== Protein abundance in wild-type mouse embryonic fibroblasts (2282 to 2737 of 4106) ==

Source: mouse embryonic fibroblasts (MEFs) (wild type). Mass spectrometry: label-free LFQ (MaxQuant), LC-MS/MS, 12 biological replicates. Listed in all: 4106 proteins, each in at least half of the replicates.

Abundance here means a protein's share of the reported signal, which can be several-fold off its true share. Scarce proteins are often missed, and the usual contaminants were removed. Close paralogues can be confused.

  Double-stranded RNA-binding protein Staufen homolog 1 (Stau1)  27 ppm
  HEAT repeat-containing protein 3 (Heatr3)  27 ppm
  Pumilio homolog 2 (Pum2)  27 ppm
  CDKN2A-interacting protein (Cdkn2aip)  27 ppm
  Nexilin (Nexn)  27 ppm
  Heat shock 70 kDa protein 13 (Hspa13)  27 ppm
  Mitochondrial dicarboxylate carrier (Slc25a10)  27 ppm
  Prefoldin subunit 4 (Pfdn4)  27 ppm
  Cyclin-dependent kinases regulatory subunit 1 (Cks1b)  27 ppm
  Zinc finger protein-like 1 (Zfpl1)  27 ppm
  Tumor protein D52 (Tpd52)  27 ppm
  Ppfia1 protein (Ppfia1)  27 ppm
  Ribosome production factor 2 homolog (Rpf2)  27 ppm
  Mitogen-activated protein kinase 14 (Mapk14)  26 ppm
  SRSF protein kinase 2 (Srpk2)  26 ppm
  Ubiquitin carboxyl-terminal hydrolase 48 (Usp48)  26 ppm
  Serine/threonine-protein phosphatase 6 catalytic subunit (Ppp6c)  26 ppm
  Disintegrin and metalloproteinase domain-containing protein 9 (Adam9)  26 ppm
  V-type proton ATPase subunit D (Atp6v1d)  26 ppm
  CD82 antigen (Cd82)  26 ppm
  tRNA (adenine(58)-N(1))-methyltransferase non-catalytic subunit TRM6 (Trmt6)  26 ppm
  Exosome complex component 10 (Exosc10)  26 ppm
  Integrin alpha-1 (Itga1)  26 ppm
  Activity-dependent neuroprotector homeobox protein (Adnp)  26 ppm
  Methylthioribose-1-phosphate isomerase (Mri1)  26 ppm
  THO complex subunit 2 (Thoc2)  26 ppm
  Probable cytosolic iron-sulfur protein assembly protein CIAO1 (Ciao1)  26 ppm
  cAMP-regulated phosphoprotein 19 (Arpp19)  26 ppm
  Signal recognition particle 9 kDa protein (Srp9)  26 ppm
  Ribonuclease H2 subunit A (Rnaseh2a)  26 ppm
  High mobility group nucleosome-binding domain-containing protein 5 (Hmgn5)  26 ppm
  FYVE and coiled-coil domain-containing protein 1 (Fyco1)  26 ppm
  mRNA cap guanine-N(7) methyltransferase (Rnmt)  26 ppm
  N-alpha-acetyltransferase 25, NatB auxiliary subunit (Naa25)  26 ppm
  NAD(P)H dehydrogenase [quinone] 1 (Nqo1)  26 ppm
  Oxysterol-binding protein-related protein 9 (Osbpl9)  26 ppm
  Integrator complex subunit 7 (Ints7)  26 ppm
  Fibronectin type III domain-containing protein 3B (Fndc3b)  26 ppm
  Probable ATP-dependent RNA helicase DDX47 (Ddx47)  26 ppm
  Antiviral innate immune response receptor RIG-I (Rigi)  26 ppm
  Interleukin-1 receptor antagonist protein (Il1rn)  26 ppm
  TOM1-like protein 2 (Tom1l2)  26 ppm
  Cell growth-regulating nucleolar protein (Lyar)  26 ppm
  Synaptophysin-like protein 1 (Sypl1)  26 ppm
  Synemin (Synm)  26 ppm
  Ribosome biogenesis regulatory protein homolog (Rrs1)  26 ppm
  Type 2 phosphatidylinositol 4,5-bisphosphate 4-phosphatase (Pip4p2)  26 ppm
  Stromal cell-derived factor 2-like protein 1 (Sdf2l1)  26 ppm
  Quinone oxidoreductase-like protein 1 (Cryzl1)  25 ppm
  MMS19 nucleotide excision repair protein homolog (Mms19)  25 ppm
  Adenosine 5'-monophosphoramidase HINT2 (Hint2)  25 ppm
  Cytosolic Fe-S cluster assembly factor NUBP2 (Nubp2)  25 ppm
  Lipoamide acyltransferase component of branched-chain alpha-keto acid dehydrogenase complex, mitochondrial (Dbt)  25 ppm
  Magnesium-dependent phosphatase 1 (Mdp1)  25 ppm
  CCR4-NOT transcription complex subunit 9 (Cnot9)  25 ppm
  Perilipin-2 (Plin2)  25 ppm
  E3 ubiquitin-protein ligase HECTD1 (Hectd1)  25 ppm
  Engulfment and cell motility protein 2 (Elmo2)  25 ppm
  Cytokine receptor-like factor 1 (Crlf1)  25 ppm
  Ribulose-phosphate 3-epimerase (Rpe)  25 ppm
  Guanidinoacetate N-methyltransferase (Gamt)  25 ppm
  Tight junction protein 2 (Tjp2)  25 ppm
  Metastasis-associated protein MTA1 (Mta1)  25 ppm
  Aldehyde dehydrogenase family 3 member A2 (Aldh3a2)  25 ppm
  Nuclear pore complex protein Nup88 (Nup88)  25 ppm
  Dual specificity mitogen-activated protein kinase kinase 3 (Map2k3)  25 ppm
  Enoyl-CoA hydratase domain-containing protein 2, mitochondrial (Echdc2)  25 ppm
  Cell division cycle protein 23 homolog (Cdc23)  25 ppm
  Filamin A-interacting protein 1-like (Filip1l)  25 ppm
  Endoplasmic reticulum aminopeptidase 1 (Erap1)  25 ppm
  Pyroglutamyl-peptidase 1 (Pgpep1)  25 ppm
  Transmembrane emp24 domain-containing protein 5 (Tmed5)  25 ppm
  26S proteasome non-ATPase regulatory subunit 10 (Psmd10)  25 ppm
  Charged multivesicular body protein 5 (Chmp5)  25 ppm
  EF-hand domain-containing protein D2 (Efhd2)  25 ppm
  Jupiter microtubule associated homolog 1 (Jpt1)  25 ppm
  Chromatin assembly factor 1 subunit A (Chaf1a)  25 ppm
  Zinc finger protein ubi-d4 (Dpf2)  25 ppm
  Neurogenic locus notch homolog protein 2 (Notch2)  25 ppm
  THO complex subunit 7 homolog (Thoc7)  25 ppm
  DNA repair protein RAD50 (Rad50)  25 ppm
  A-kinase anchor protein 8 (Akap8)  25 ppm
  AP2-associated protein kinase 1 (Aak1)  25 ppm
  Epidermal growth factor receptor kinase substrate 8 (Eps8)  25 ppm
  Ectonucleotide pyrophosphatase/phosphodiesterase family member 3 (Enpp3)  25 ppm
  Translocation protein SEC62 (Sec62)  25 ppm
  Signal peptide peptidase (Hm13)  24 ppm
  Vasorin (Vasn)  24 ppm
  Ribose-phosphate pyrophosphokinase 2 (Prps2)  24 ppm
  Nuclear factor 1 C-type (Nfic)  24 ppm
  Mannosyl-oligosaccharide glucosidase (Mogs)  24 ppm
  Transmembrane emp24 domain-containing protein 4 (Tmed4)  24 ppm
  Zinc finger Ran-binding domain-containing protein 2 (Zranb2)  24 ppm
  COX assembly mitochondrial protein homolog (Cmc1)  24 ppm
  CCR4-NOT transcription complex subunit 2 (Cnot2)  24 ppm
  Proline-, glutamic acid- and leucine-rich protein 1 (Pelp1)  24 ppm
  GPI-anchor transamidase component PIGS (Pigs)  24 ppm
  Peroxisomal membrane protein PEX14 (Pex14)  24 ppm
  Armadillo repeat-containing protein 10 (Armc10)  24 ppm
  Transcriptional regulator QRICH1 (Qrich1)  24 ppm
  High mobility group protein B3 (Hmgb3)  24 ppm
  Cytokine-like nuclear factor N-PAC (Glyr1)  24 ppm
  Leukocyte surface antigen CD47 (Cd47)  24 ppm
  Solute carrier family 12 member 4 (Slc12a4)  24 ppm
  Protein kinase C iota type (Prkci)  24 ppm
  7-methylguanosine phosphate-specific 5'-nucleotidase (Nt5c3b)  24 ppm
  WD repeat-containing protein 5 (Wdr5)  24 ppm
  AP-2 complex subunit sigma (Ap2s1)  24 ppm
  Enhancer of mRNA-decapping protein 3 (Edc3)  24 ppm
  Serum paraoxonase/lactonase 3 (Pon3)  24 ppm
  Phosphatidylinositol 5-phosphate 4-kinase type-2 gamma (Pip4k2c)  24 ppm
  Pre-mRNA-splicing factor SYF1 (Xab2)  24 ppm
  GRIP1-associated protein 1 (Gripap1)  24 ppm
  Ras-related protein R-Ras (Rras)  24 ppm
  Small acidic protein (Smap)  24 ppm
  Small ubiquitin-related modifier 3 (Sumo3)  24 ppm
  Protein FAM91A1 (Fam91a1)  24 ppm
  Transcriptional repressor CTCF (Ctcf)  24 ppm
  COP9 signalosome complex subunit 7b (Cops7b)  24 ppm
  MARCKS-related protein (Marcksl1)  24 ppm
  Ubiquitin-like-conjugating enzyme ATG3 (Atg3)  24 ppm
  Tumor susceptibility gene 101 protein (Tsg101)  24 ppm
  Coiled-coil domain-containing protein 6 (Ccdc6)  24 ppm
  Endoplasmic reticulum junction formation protein lunapark (Lnpk)  24 ppm
  Fatty acid-binding protein, heart (Fabp3)  24 ppm
  Serine/threonine-protein kinase N2 (Pkn2)  24 ppm
  Prostaglandin reductase-3 (Ptgr3)  24 ppm
  Major prion protein (Prnp)  23 ppm
  DNA-directed RNA polymerases I and III subunit RPAC1 (Polr1c)  23 ppm
  Rho guanine nucleotide exchange factor 40 (Arhgef40)  23 ppm
  Calcium uptake protein 2, mitochondrial (Micu2)  23 ppm
  Large neutral amino acids transporter small subunit 1 (Slc7a5)  23 ppm
  Peptidyl-prolyl cis-trans isomerase FKBP8 (Fkbp8)  23 ppm
  GA-binding protein alpha chain (Gabpa)  23 ppm
  WD repeat and FYVE domain-containing protein 1 (Wdfy1)  23 ppm
  Copine-2 (Cpne2)  23 ppm
  Ubiquitin-fold modifier-conjugating enzyme 1 (Ufc1)  23 ppm
  Beta-1,3-glucosyltransferase (B3glct)  23 ppm
  SRSF protein kinase 1 (Srpk1)  23 ppm
  Leucine zipper protein 1 (Luzp1)  23 ppm
  ADP-ribosylhydrolase ARH3 (Adprs)  23 ppm
  DNA polymerase delta catalytic subunit (Pold1)  23 ppm
  Formin-like protein 3 (Fmnl3)  23 ppm
  Processing of precursor 1, ribonuclease P/MRP family, (S. cerevisiae) (Pop1)  23 ppm
  Rho-associated protein kinase 1 (Rock1)  23 ppm
  Coatomer subunit zeta-2 (Copz2)  23 ppm
  Renin receptor (Atp6ap2)  23 ppm
  Nucleoporin Nup43 (Nup43)  23 ppm
  Acetyl-coenzyme A synthetase, cytoplasmic (Acss2)  23 ppm
  Ubiquitin carboxyl-terminal hydrolase 8 (Usp8)  23 ppm
  Cleavage stimulation factor subunit 3 (Cstf3)  23 ppm
  E3 ubiquitin/ISG15 ligase TRIM25 (Trim25)  23 ppm
  Bifunctional polynucleotide phosphatase/kinase (Pnkp)  23 ppm
  Zinc finger protein 512 (Znf512)  23 ppm
  Cullin-7 (Cul7)  23 ppm
  Ubiquitin-conjugating enzyme E2 R2 (Ube2r2)  23 ppm
  Importin-11 (Ipo11)  23 ppm
  Syndecan-4 (Sdc4)  23 ppm
  Ribonucleoside-diphosphate reductase subunit M2 (Rrm2)  23 ppm
  Ectonucleotide pyrophosphatase/phosphodiesterase family member 5 (Enpp5)  22 ppm
  Exosome complex component RRP41 (Exosc4)  22 ppm
  Alpha-ketoglutarate-dependent dioxygenase FTO (Fto)  22 ppm
  Mitochondrial import inner membrane translocase subunit Tim8 A (Timm8a1)  22 ppm
  La-related protein 4 (Larp4)  22 ppm
  Glutaredoxin-related protein 5, mitochondrial (Glrx5)  22 ppm
  Rab3 GTPase-activating protein catalytic subunit (Rab3gap1)  22 ppm
  Triokinase/FMN cyclase (Tkfc)  22 ppm
  IgE-binding protein (Iap)  22 ppm
  RNA polymerase II-associated factor 1 homolog (Paf1)  22 ppm
  Adipocyte plasma membrane-associated protein (Apmap)  22 ppm
  Coiled-coil domain-containing protein 93 (Ccdc93)  22 ppm
  Poliovirus receptor (Pvr)  22 ppm
  RNA polymerase-associated protein RTF1 homolog (Rtf1)  22 ppm
  Ubiquitin domain-containing protein UBFD1 (Ubfd1)  22 ppm
  Retinoic acid-induced protein 3 (Gprc5a)  22 ppm
  Bis(5'-adenosyl)-triphosphatase enpp4 (Enpp4)  22 ppm
  U6 snRNA-associated Sm-like protein LSm1 (Lsm1)  22 ppm
  Unconventional myosin-IXb (Myo9b)  22 ppm
  Cohesin subunit SA-2 (Stag2)  22 ppm
  FK506-binding protein 15 (Fkbp15)  22 ppm
  ATP-dependent zinc metalloprotease YME1L1 (Yme1l1)  22 ppm
  Translocon-associated protein subunit gamma (Ssr3)  22 ppm
  Protein phosphatase inhibitor 2 (Ppp1r2)  22 ppm
  Ubiquinone biosynthesis protein COQ9, mitochondrial (Coq9)  22 ppm
  Peptidyl-prolyl cis-trans isomerase G (Ppig)  22 ppm
  Nucleoporin p58/p45 (Nup58)  22 ppm
  Mannose-1-phosphate guanylyltransferase regulatory subunit alpha (Gmppa)  22 ppm
  DnaJ homolog subfamily C member 2 (Dnajc2)  22 ppm
  BolA-like protein 1 (Bola1)  22 ppm
  Glutathione S-transferase Mu 2 (Gstm2)  22 ppm
  Collagen alpha-2(IV) chain (Col4a2)  22 ppm
  Protein CIP2A (Cip2a)  22 ppm
  Rac GTPase-activating protein 1 (Racgap1)  22 ppm
  Transmembrane protein 33 (Tmem33)  22 ppm
  Superkiller complex protein 2 (Skic2)  22 ppm
  Amyloid beta A4 precursor protein-binding family B member 1-interacting protein (Apbb1ip)  22 ppm
  Zinc finger CCCH domain-containing protein 18 (Zc3h18)  22 ppm
  SH2/SH3 adapter protein Nck1 (Nck1)  22 ppm
  Succinate dehydrogenase cytochrome b560 subunit, mitochondrial (Sdhc)  22 ppm
  Polyribonucleotide nucleotidyltransferase 1, mitochondrial (Pnpt1)  22 ppm
  Erlin-1 (Erlin1)  21 ppm
  Zinc finger homeobox protein 3 (Zfhx3)  21 ppm
  Alpha-N-acetylgalactosaminidase (Naga)  21 ppm
  Tubulin-specific chaperone D (Tbcd)  21 ppm
  Eukaryotic translation initiation factor 1A (Eif1a)  21 ppm
  Protein regulator of cytokinesis 1 (Prc1)  21 ppm
  Vacuolar protein sorting-associated protein 16 homolog (Vps16)  21 ppm
  DNA primase small subunit (Prim1)  21 ppm
  Calcineurin B homologous protein 1 (Chp1)  21 ppm
  BMS1 homolog, ribosome assembly protein (Yeast) (Bms1)  21 ppm
  Methylosome subunit pICln (Clns1a)  21 ppm
  Transmembrane 9 superfamily member 4 (Tm9sf4)  21 ppm
  Solute carrier family 2, facilitated glucose transporter member 1 (Slc2a1)  21 ppm
  RNA helicase aquarius (Aqr)  21 ppm
  Microprocessor complex subunit DGCR8 (Dgcr8)  21 ppm
  DCN1-like protein 1 (Dcun1d1)  21 ppm
  Cysteine sulfinic acid decarboxylase (Csad)  21 ppm
  CDC42 effector protein 1 (Cdc42ep1)  21 ppm
  Vacuolar protein-sorting-associated protein 36 (Vps36)  21 ppm
  Thy-1 membrane glycoprotein (Thy1)  21 ppm
  SH3 domain-containing kinase-binding protein 1 (Sh3kbp1)  21 ppm
  Cytidine deaminase (Cda)  21 ppm
  ARF GTPase-activating protein GIT2 (Git2)  21 ppm
  COMM domain-containing protein 8 (Commd8)  21 ppm
  Phospholipid scramblase 3 (Plscr3)  21 ppm
  SPATS2-like protein (Spats2l)  21 ppm
  Glutathione S-transferase theta-3 (Gstt3)  21 ppm
  pre-rRNA 2'-O-ribose RNA methyltransferase FTSJ3 (Ftsj3)  21 ppm
  Acylphosphatase-1 (Acyp1)  21 ppm
  Transducin beta-like protein 3 (Tbl3)  21 ppm
  Glucose-induced degradation protein 8 homolog (Gid8)  21 ppm
  Integrin alpha-3 (Itga3)  21 ppm
  Protein AATF (Aatf)  21 ppm
  Ubiquitin carboxyl-terminal hydrolase 10 (Usp10)  21 ppm
  Ras-related protein Rab-34 (Rab34)  21 ppm
  Myosin-11 (Myh11)  21 ppm
  Diphosphoinositol polyphosphate phosphohydrolase 1 (Nudt3)  21 ppm
  Casein kinase I isoform alpha (Csnk1a1)  21 ppm
  Vesicle-associated membrane protein 7 (Vamp7)  21 ppm
  Protein RER1 (Rer1)  21 ppm
  Small subunit processome component 20 homolog (Utp20)  21 ppm
  ERI1 exoribonuclease 3 (Eri3)  21 ppm
  Argininosuccinate lyase (Asl)  21 ppm
  Nuclear pore complex protein Nup85 (Nup85)  21 ppm
  1-phosphatidylinositol 4,5-bisphosphate phosphodiesterase gamma-1 (Plcg1)  21 ppm
  GTPase-activating protein and VPS9 domain-containing protein 1 (Gapvd1)  21 ppm
  Serine/threonine-protein phosphatase 4 regulatory subunit 1 (Ppp4r1)  21 ppm
  Iron-sulfur cluster assembly enzyme ISCU (Iscu)  21 ppm
  Dolichyl-diphosphooligosaccharide--protein glycosyltransferase subunit STT3B (Stt3b)  21 ppm
  Partner of Y14 and mago (Pym1)  21 ppm
  Protocadherin Fat 4 (Fat4)  21 ppm
  Syntaxin-5 (Stx5)  21 ppm
  Golgi phosphoprotein 3 (Golph3)  20 ppm
  Bromodomain-containing protein 4 (Brd4)  20 ppm
  Cysteine desulfurase (Nfs1)  20 ppm
  Cytotoxic granule associated RNA binding protein TIA1 (Tia1)  20 ppm
  Guanine nucleotide-binding protein subunit beta-4 (Gnb4)  20 ppm
  Serine/threonine-protein phosphatase 4 regulatory subunit 2 (Ppp4r2)  20 ppm
  Signal recognition particle 19 kDa protein (Srp19)  20 ppm
  UBX domain-containing protein 4 (Ubxn4)  20 ppm
  Small ribosomal subunit protein mS27 (Mrps27)  20 ppm
  SAFB-like transcription modulator (Sltm)  20 ppm
  FUN14 domain-containing protein 2 (Fundc2)  20 ppm
  Translation machinery-associated protein 7 (Tma7)  20 ppm
  Calcium uptake protein 1, mitochondrial (Micu1)  20 ppm
  Coatomer subunit gamma-2 (Copg2)  20 ppm
  Gap junction alpha-1 protein (Gja1)  20 ppm
  Peptidyl-prolyl cis-trans isomerase E (Ppie)  20 ppm
  Serine/threonine-protein phosphatase 6 regulatory subunit 3 (Ppp6r3)  20 ppm
  Inositol monophosphatase 2 (Impa2)  20 ppm
  Interleukin-6 receptor subunit beta (Il6st)  20 ppm
  Ceramide transfer protein (Cert1)  20 ppm
  BRCA2 and CDKN1A-interacting protein (Bccip)  20 ppm
  Notchless protein homolog 1 (Nle1)  20 ppm
  Centrosomal protein of 170 kDa (Cep170)  20 ppm
  Sperm-associated antigen 7 (Spag7)  20 ppm
  G-rich sequence factor 1 (Grsf1)  20 ppm
  Neurochondrin (Ncdn)  20 ppm
  Deoxyribose-phosphate aldolase (Dera)  20 ppm
  Gm8730  20 ppm
  Beta-2-syntrophin (Sntb2)  20 ppm
  P2X purinoceptor 4 (P2rx4)  20 ppm
  Charged multivesicular body protein 3 (Chmp3)  20 ppm
  Peroxisomal acyl-coenzyme A oxidase 1 (Acox1)  20 ppm
  Retinal rod rhodopsin-sensitive cGMP 3',5'-cyclic phosphodiesterase subunit delta (Pde6d)  20 ppm
  3-ketodihydrosphingosine reductase (Kdsr)  20 ppm
  5'-AMP-activated protein kinase subunit gamma-1 (Prkag1)  19 ppm
  NADH dehydrogenase [ubiquinone] 1 beta subcomplex subunit 1 (Ndufb1)  19 ppm
  PDZ and LIM domain protein 4 (Pdlim4)  19 ppm
  Methylsterol monooxygenase 1 (Msmo1)  19 ppm
  p21-activated protein kinase-interacting protein 1 (Pak1ip1)  19 ppm
  Zinc phosphodiesterase ELAC protein 2 (Elac2)  19 ppm
  Transcription initiation factor IIB (Gtf2b)  19 ppm
  Matrix remodeling-associated protein 8 (Mxra8)  19 ppm
  Exocyst complex component 3 (Exoc3)  19 ppm
  Golgi-resident adenosine 3',5'-bisphosphate 3'-phosphatase (Bpnt2)  19 ppm
  Interferon-induced, double-stranded RNA-activated protein kinase (Eif2ak2)  19 ppm
  Mitochondrial antiviral-signaling protein (Mavs)  19 ppm
  BRO1 domain-containing protein BROX (Brox)  19 ppm
  Stromal membrane-associated protein 1 (Smap1)  19 ppm
  Pre-rRNA-processing protein TSR2 homolog (Tsr2)  19 ppm
  Bcl-2 homologous antagonist/killer (Bak1)  19 ppm
  CCR4-NOT transcription complex subunit 3 (Cnot3)  19 ppm
  RNA-binding protein Ro60 (RO60)  19 ppm
  Nidogen-2 (Nid2)  19 ppm
  UBX domain-containing protein 7 (Ubxn7)  19 ppm
  ADP-ribosylation factor-binding protein GGA2 (Gga2)  19 ppm
  Cytochrome b-c1 complex subunit 6, mitochondrial (Uqcrh)  19 ppm
  CWF19-like protein 1 (Cwf19l1)  19 ppm
  Mitochondrial carrier homolog 1 (Mtch1)  19 ppm
  Serine/threonine-protein phosphatase 4 regulatory subunit 3A (Ppp4r3a)  19 ppm
  Coiled-coil and C2 domain-containing protein 1A (Cc2d1a)  19 ppm
  Adenylate kinase isoenzyme 5 (Ak5)  19 ppm
  Synaptopodin (Synpo)  19 ppm
  Pseudouridylate synthase 7 homolog (Pus7)  19 ppm
  Exosome complex component RRP4 (Exosc2)  19 ppm
  Galactose mutarotase (Galm)  19 ppm
  Maestro heat-like repeat-containing protein family member 1 (Mroh1)  19 ppm
  Unconventional myosin-Ib (Myo1b)  19 ppm
  Cleavage and polyadenylation specificity factor subunit 3 (Cpsf3)  19 ppm
  ER membrane protein complex subunit 3 (Emc3)  19 ppm
  Dolichyl-phosphate beta-glucosyltransferase (Alg5)  19 ppm
  ATP-dependent RNA helicase DHX29 (Dhx29)  18 ppm
  Secernin-2 (Scrn2)  18 ppm
  ATP-dependent RNA helicase DDX50 (Ddx50)  18 ppm
  WD repeat domain 36 (Wdr36)  18 ppm
  Vacuolar protein sorting-associated protein 4A (Vps4a)  18 ppm
  HBS1-like protein (Hbs1l)  18 ppm
  WD repeat-containing protein 26 (Wdr26)  18 ppm
  Pre-mRNA-splicing factor 38A (Prpf38a)  18 ppm
  Glutaryl-CoA dehydrogenase, mitochondrial (Gcdh)  18 ppm
  Sarcosine dehydrogenase, mitochondrial (Sardh)  18 ppm
  Probable ATP-dependent RNA helicase DDX27 (Ddx27)  18 ppm
  Tissue factor (F3)  18 ppm
  Secreted frizzled-related protein 2 (Sfrp2)  18 ppm
  Zinc transporter SLC39A7 (Slc39a7)  18 ppm
  NFU1 iron-sulfur cluster scaffold homolog, mitochondrial (Nfu1)  18 ppm
  Rab GTPase-activating protein 1 (Rabgap1)  18 ppm
  WW domain-binding protein 11 (Wbp11)  18 ppm
  Branched-chain-amino-acid aminotransferase, cytosolic (Bcat1)  18 ppm
  Motile sperm domain-containing protein 2 (Mospd2)  18 ppm
  Serine/threonine-protein kinase N1 (Pkn1)  18 ppm
  Transmembrane emp24 domain-containing protein 1 (Tmed1)  18 ppm
  Derlin-1 (Derl1)  18 ppm
  Glutamine amidotransferase-like class 1 domain-containing protein 1 (Gatd1)  18 ppm
  Unconventional myosin-VI (Myo6)  18 ppm
  Charged multivesicular body protein 1a (Chmp1a)  18 ppm
  Transcription factor A, mitochondrial (Tfam)  18 ppm
  Tyrosine-protein phosphatase non-receptor type 1 (Ptpn1)  18 ppm
  Serine/threonine-protein phosphatase PGAM5, mitochondrial (Pgam5)  18 ppm
  NADH dehydrogenase [ubiquinone] 1 beta subcomplex subunit 11, mitochondrial (Ndufb11)  18 ppm
  Centromere/kinetochore protein zw10 homolog (Zw10)  18 ppm
  NADH dehydrogenase [ubiquinone] 1 beta subcomplex subunit 7 (Ndufb7)  18 ppm
  Suppressor of SWI4 1 homolog (Ppan)  18 ppm
  Tubulin-specific chaperone cofactor E-like protein (Tbcel)  18 ppm
  MAP kinase-activated protein kinase 2 (Mapkapk2)  18 ppm
  Torsin-1B (Tor1b)  18 ppm
  Ubiquitin-conjugating enzyme E2 G2 (Ube2g2)  18 ppm
  Tumor necrosis factor receptor type 1-associated DEATH domain protein (Tradd)  18 ppm
  Protein SCO2 homolog, mitochondrial (Sco2)  18 ppm
  Tyrosine-protein phosphatase non-receptor type 9 (Ptpn9)  18 ppm
  Arf-GAP with Rho-GAP domain, ANK repeat and PH domain-containing protein 1 (Arap1)  18 ppm
  U6 snRNA-associated Sm-like protein LSm5 (Lsm5)  18 ppm
  Unconventional myosin-XVIIIa (Myo18a)  18 ppm
  Pyruvate dehydrogenase phosphatase regulatory subunit, mitochondrial (Pdpr)  18 ppm
  Putative RNA-binding protein Luc7-like 1 (Luc7l)  18 ppm
  E3 ubiquitin-protein ligase listerin (Ltn1)  18 ppm
  Small COPII coat GTPase SAR1B (Sar1b)  18 ppm
  Lymphocyte-specific helicase (Hells)  18 ppm
  Hepatoma-derived growth factor-related protein 3 (Hdgfl3)  18 ppm
  Phosphomannomutase 1 (Pmm1)  18 ppm
  RNA polymerase II subunit A C-terminal domain phosphatase (Ctdp1)  18 ppm
  Latent-transforming growth factor beta-binding protein 2 (Ltbp2)  18 ppm
  Protein ZNRD2 (Znrd2)  18 ppm
  SPRY domain-containing protein 4 (Spryd4)  18 ppm
  Protein LSM14 homolog A (Lsm14a)  18 ppm
  Cyclic AMP-dependent transcription factor ATF-1 (Atf1)  18 ppm
  Charged multivesicular body protein 2a (Chmp2a)  18 ppm
  Pleckstrin homology domain-containing family F member 1 (Plekhf1)  17 ppm
  Alanine aminotransferase 2 (Gpt2)  17 ppm
  Zc3hav1  17 ppm
  Glutathione S-transferase A4 (Gsta4)  17 ppm
  Testin (Tes)  17 ppm
  Translation initiation factor eIF2B subunit alpha (Eif2b1)  17 ppm
  Proenkephalin-A (Penk)  17 ppm
  Oxysterol-binding protein-related protein 11 (Osbpl11)  17 ppm
  DNA repair protein SWI5 homolog (Swi5)  17 ppm
  Extracellular matrix protein 1 (Ecm1)  17 ppm
  Endoplasmic reticulum metallopeptidase 1 (Ermp1)  17 ppm
  DENN domain-containing protein 10 (Dennd10)  17 ppm
  CLIP-associating protein 1 (Clasp1)  17 ppm
  PRA1 family protein 2 (Praf2)  17 ppm
  Dysferlin (Dysf)  17 ppm
  Small ribosomal subunit protein uS9m (Mrps9)  17 ppm
  Metaxin-1 (Mtx1)  17 ppm
  DNA-directed RNA polymerase II subunit RPB7 (Polr2g)  17 ppm
  Thioredoxin domain-containing protein 9 (Txndc9)  17 ppm
  WASH complex subunit 3 (Washc3)  17 ppm
  Multiple inositol polyphosphate phosphatase 1 (Minpp1)  17 ppm
  Chromatin assembly factor 1 subunit B (Chaf1b)  17 ppm
  Leucine-rich repeat protein SHOC-2 (Shoc2)  17 ppm
  [Pyruvate dehydrogenase (acetyl-transferring)] kinase isozyme 3, mitochondrial (Pdk3)  17 ppm
  Arf-GAP with coiled-coil, ANK repeat and PH domain-containing protein 2 (Acap2)  17 ppm
  Alpha-1,3/1,6-mannosyltransferase ALG2 (Alg2)  17 ppm
  Vacuolar protein-sorting-associated protein 25 (Vps25)  17 ppm
  Signal transducing adapter molecule 1 (Stam)  17 ppm
  Vesicle transport through interaction with t-SNAREs homolog 1B (Vti1b)  17 ppm
  Tudor-interacting repair regulator protein (Nudt16l1)  17 ppm
  Protein FRG1 (Frg1)  17 ppm
  N-terminal Xaa-Pro-Lys N-methyltransferase 1 (Ntmt1)  17 ppm
  NADH:ubiquinone oxidoreductase core subunit V3 (Ndufv3)  17 ppm
  Steroid receptor RNA activator 1 (Sra1)  17 ppm
  Nesprin-2 (Syne2)  17 ppm
  Glycogen [starch] synthase, muscle (Gys1)  17 ppm
  Parafibromin (Cdc73)  17 ppm
  Myosin-4 (Myh4)  17 ppm
  Nitric oxide synthase-interacting protein (Nosip)  17 ppm
  RNA-binding protein 26 (Rbm26)  17 ppm
  Double-strand break repair protein MRE11 (Mre11)  17 ppm
  Delta-1-pyrroline-5-carboxylate dehydrogenase, mitochondrial (Aldh4a1)  17 ppm
  Multiple coagulation factor deficiency protein 2 homolog (Mcfd2)  17 ppm
  Mitochondrial fission factor (Mff)  17 ppm
  Cytoplasmic 60S subunit biogenesis factor ZNF622 (Znf622)  17 ppm
  Maleylacetoacetate isomerase (Gstz1)  17 ppm
  Fatty acyl-CoA reductase 1 (Far1)  17 ppm
  Interferon regulatory factor 2-binding protein 1 (Irf2bp1)  17 ppm
  Thyroid hormone receptor interactor 11 (Trip11)  17 ppm
  Exocyst complex component 4 (Exoc4)  17 ppm
  Alpha-crystallin B chain (Cryab)  17 ppm
  Adhesion G-protein coupled receptor G2 (Adgrg2)  17 ppm
  Arf-GAP domain and FG repeat-containing protein 2 (Agfg2)  17 ppm
  Mitochondrial fission regulator 1-like (Mtfr1l)  17 ppm
  Enolase-phosphatase E1 (Enoph1)  17 ppm
  Golgi to ER traffic protein 4 homolog (Get4)  17 ppm
  U3 small nucleolar RNA-interacting protein 2 (Rrp9)  17 ppm
  Integrator complex subunit 3 (Ints3)  17 ppm
  Histidine--tRNA ligase, mitochondrial (Hars2)  17 ppm
  Vacuolar protein sorting-associated protein 26C (Vps26c)  17 ppm
  Peroxidasin homolog (Pxdn)  16 ppm
  Protein YIPF5 (Yipf5)  16 ppm
  Protein Dr1 (Dr1)  16 ppm
  E3 UFM1-protein ligase 1 (Ufl1)  16 ppm
  BRISC and BRCA1-A complex member 2 (Babam2)  16 ppm
  Protein kinase C and casein kinase II substrate protein 3 (Pacsin3)  16 ppm
  LIM domain-containing protein 1 (Limd1)  16 ppm
  Bifunctional methylenetetrahydrofolate dehydrogenase/cyclohydrolase, mitochondrial (Mthfd2)  16 ppm
  Lysine-specific demethylase 2A (Kdm2a)  16 ppm
  Cadherin-2 (Cdh2)  16 ppm
  Calcium load-activated calcium channel (Tmco1)  16 ppm
  NADH dehydrogenase [ubiquinone] 1 beta subcomplex subunit 8, mitochondrial (Ndufb8)  16 ppm
  SR-related CTD-associated factor 11 (Scaf11)  16 ppm
  CST complex subunit CTC1 (Ctc1)  16 ppm
  Septin-6 (Septin6)  16 ppm
  Ras-related protein Ral-A (Rala)  16 ppm
  Importin subunit alpha-5 (Kpna1)  16 ppm
  Endoplasmic reticulum membrane protein complex subunit 7 (Emc7)  16 ppm